Rhodotorula toruloides RHTO_00661 – Zinc alcohol dehydrogenase

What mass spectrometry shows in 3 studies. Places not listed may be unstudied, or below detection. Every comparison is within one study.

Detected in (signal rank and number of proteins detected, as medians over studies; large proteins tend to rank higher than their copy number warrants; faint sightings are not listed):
- cultured cells: no. 800 of 2800 (3 studies, 760 to 1800)

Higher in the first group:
- Rhodotorula toruloides cells grown on xylose in batch bioreactors | 120 h stationary phase vs 48 h exponential phase | 4.7× (n=3)
- Rhodotorula toruloides cells grown on xylose in batch bioreactors | 168 h late stationary phase vs 48 h exponential phase | 5.2× (n=3)
- Rhodotorula toruloides cells grown on xylose in batch bioreactors | adapted strain with 20 mmol/L H2O2 (171 h) vs parental strain without H2O2 (168 h), both in late stationary phase | 1.6× (n=3)